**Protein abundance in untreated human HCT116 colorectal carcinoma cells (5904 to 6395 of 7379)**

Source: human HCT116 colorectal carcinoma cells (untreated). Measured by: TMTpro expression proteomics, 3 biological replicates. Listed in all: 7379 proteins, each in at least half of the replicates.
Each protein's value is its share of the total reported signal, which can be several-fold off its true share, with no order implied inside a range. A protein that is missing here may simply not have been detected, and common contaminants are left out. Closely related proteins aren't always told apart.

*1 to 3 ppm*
- AASS
- ABCC10
- ABHD17C
- ABL2
- ADAP1
- ADAT3
- ADIPOR2
- ADNP2
- AGFG2
- ALKBH2
- AMBRA1
- ANAPC10
- ANAPC16
- ANAPC4
- ANGEL2
- AP4E1
- ARB2A
- ARHGAP45
- ARHGAP5
- ARHGEF17
- ARHGEF35
- ARHGEF37
- ARL6
- ARSA
- ATP2A3
- AXIN1
- BCDIN3D
- BCL2L2
- BCL7A
- BCL7B
- BLOC1S1
- BLTP2
- BNIP2
- BRD1
- BRPF1
- BTBD1
- C19orf47
- C1GALT1
- C1orf50
- C6orf62
- CARD19
- CBLC
- CBR3
- CCDC71L
- CCNL1
- CDAN1
- CDK10
- CDK11A
- CDK16
- CEBPB
- CENPB
- CENPU
- CEP135
- CEP350
- CEP95
- CHCHD5
- CHD8
- CHKB
- CKAP2
- CKM
- CLGN
- CLK3
- CNTNAP1
- CNTNAP3
- COBLL1
- COL18A1
- COQ6
- CRACR2A
- CRIM1
- CRYBG3
- CTIF
- CUL9
- CWF19L2
- CYBA
- DAP
- DAPK3
- DCAF15
- DCP2
- DCUN1D5
- DENND1A
- DENND4C
- DEPDC5
- DGKZ
- DHX34
- DIPK2A
- DTNB
- DUSP11
- DVL1
- EIF2AK3
- ELAC1
- ELOVL1
- EPB41L4B
- EPHA1
- ERCC6
- ERN1
- EXD2
- EXOG
- FADS1
- FADS3
- FAM117B
- FAM171A1
- FAM83F
- FARP1
- FARP2
- FBRS
- FBXO11
- FBXO5
- GAS2L1
- GBA2
- GEMIN2
- GFPT2
- GGT1
- GINS1
- GMEB2
- GOLPH3L
- GPBP1L1
- GPCPD1
- GPRIN3
- GPSM1
- GSTCD
- H2BC20P
- HDAC4
- HOXC4
- HPSE
- HS2ST1
- HYCC1
- IFRD2
- IL6ST
- ING1
- INO80
- INTS12
- IQSEC1
- IRAK1
- IRF2
- ITM2C
- ITPKC
- KANSL1
- KANSL2
- KAT6A
- KCTD2
- KDF1
- KEAP1
- KIF5A
- KLF16
- KLHL26
- LAMC2
- LARP6
- LCOR
- LRCH1
- LRFN1
- LRP10
- LRRC7
- MAD2L2
- MAP4K2
- MAU2
- MCOLN1
- MCRS1
- MCTP2
- MED22
- MED7
- MELK
- METTL25
- METTL2A
- MIB2
- MLPH
- MON1A
- MPP1
- MSANTD2
- MSRB2
- MTG1
- MYD88
- NAAA
- NAB1
- NACC1
- NADK
- NARF
- NAV1
- NAV3
- NBEA
- NDEL1
- NEIL2
- NEURL4
- NFX1
- NLRX1
- NPTXR
- NRDE2
- NRF1
- NSD2
- NSMCE4A
- NTAN1
- NUDT4
- NUDT6
- NUFIP1
- NXPH4
- NXT2
- ODAD2
- OGFOD3
- OMA1
- ORC1
- ORC6
- OSBPL5
- OSBPL6
- OSMR
- OVCA2
- PACC1
- PAK6
- PAPOLG
- PARP9
- PARVB
- PATZ1
- PDE4DIP
- PER1
- PEX1
- PFKFB4
- PHC3
- PHKA2
- PHYKPL
- PIAS4
- PIK3CB
- PIKFYVE
- PIP4P2
- PKN3
- PLCH1
- PLEKHA1
- PMM1
- PNPLA2
- POLR1H
- POLR2J
- PRKAR1B
- PRPS1L1
- PRR11
- PTCD1
- PTOV1
- PTPN14
- PTPN9
- PTRH1
- RAB24
- RAB28
- RAPGEF1
- RASA2
- RASA3
- RASSF2
- RBL2
- RBMX2
- RBMXL1
- RC3H1
- RC3H2
- RCOR2
- RCOR3
- RESF1
- RIC8B
- RNF167
- RNF4
- RP9
- SAMD9
- SCAP
- SCFD2
- SDR9C7
- SECISBP2
- SELENON
- SEMA3C
- SETD1A
- SFT2D1
- SFXN4
- SH3BGRL2
- SH3BP4
- SKA1
- SKA2
- SKI
- SLC16A7
- SLC18B1
- SLC19A2
- SLC1A4
- SLC26A2
- SLC26A6
- SLC27A2
- SLC2A13
- SLC6A8
- SLC9A1
- SMAP2
- SMARCAL1
- SMG6
- SMIM8
- SNX17
- SNX7
- SORBS1
- SOS1
- SPAG1
- SPNS1
- SPPL2A
- SRCAP
- SSNA1
- STAMBPL1
- STC2
- STRADA
- STRIP2
- STX16
- SYNGR3
- TAF11
- TAF4B
- TANC1
- TARS3
- TBC1D13
- TBC1D20
- TBC1D24
- TEX30
- TIMELESS
- TMC6
- TMED8
- TMEM102
- TMEM126B
- TMEM128
- TMEM167A
- TMEM237
- TMEM51
- TMEM59
- TMSB10
- TOR3A
- TPRA1
- TRAF7
- TRAPPC14
- TRIM26
- TRIM3
- TRIM38
- TSC2
- TSPAN15
- TTC7B
- TTYH2
- TUT4
- TWNK
- TWSG1
- TYSND1
- UBL3
- UBP1
- UBR1
- UBR3
- UCKL1
- UNC13B
- USP20
- USP28
- USP40
- USP48
- VPS13A
- WDFY3
- WDR83
- WWP2
- XXYLT1
- XYLB
- YEATS2
- YIPF2
- YIPF3
- ZBTB48
- ZBTB7B
- ZCCHC3
- ZDBF2
- ZDHHC6
- ZKSCAN8
- ZMYM1
- ZNF143
- ZNF217
- ZNF462
- ZNF516
- ZNF592
- ZNF687
- ZNG1A
- ZNHIT1
- ZZEF1

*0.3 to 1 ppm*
- ABHD4
- ABHD6
- AEBP2
- AKIRIN2
- ALS2
- APPBP2
- ARHGAP21
- ARHGAP39
- ARPP19
- BAHD1
- BANP
- BRWD1
- C18orf21
- CAB39L
- CACHD1
- CALHM2
- CASTOR2
- CEP192
- CKAP2L
- DCAKD
- DENND11
- DMAC2L
- DMTN
- DNAJC14
- DOK1
- EFCAB14
- ETV6
- FAT3
- FBH1
- FBXL6
- FCSK
- FMNL2
- FUNDC1
- GGA2
- GOLT1B
- GRPEL2
- GTPBP6
- HEXIM2
- HMG20A
- IFT74
- INSR
- IQSEC2
- ITPRIP
- KANK2
- KDM4A
- KHNYN
- KIF27
- KLHL36
- LDLRAP1
- LPCAT4
- LPIN3
- LYRM4
- MCRIP2
- MED30
- METTL15
- MMACHC
- MSI1
- MT1H
- MTRFR
- MYO19
- NECTIN1
- NFATC2
- NKTR
- NPAT
- NPRL2
- NXT1
- OSBPL11
- PARP12
- PCNT
- PDE5A
- PHF2
- PIK3AP1
- POC1A
- PTP4A1
- PXK
- QPCTL
- RBBP8
- RBM4B
- RFX5
- RGPD5
- RIPK4
- RND3
- RNF111
- RNF145
- RNF220
- SAMD12
- SBF2
- SECISBP2L
- SENP1
- SENP2
- SENP5
- SH2B1
- SKIC2
- SLC12A7
- SLC39A4
- SLC7A6OS
- SOCS6
- ST7
- STARD10
- STK32C
- SYTL4
- TADA1
- TEAD3
- TIGD2
- TM7SF2
- TMEM131
- TMEM248
- TOPBP1
- TRABD
- TRANK1
- TRMT13
- TSKU
- TSPAN3
- TXNRD3
- UBASH3B
- UCK1
- USP33
- VPS8
- YBEY
- ZCCHC2
- ZHX2
- ZNF131
- ZNF22
- ZNF593
- ZNF639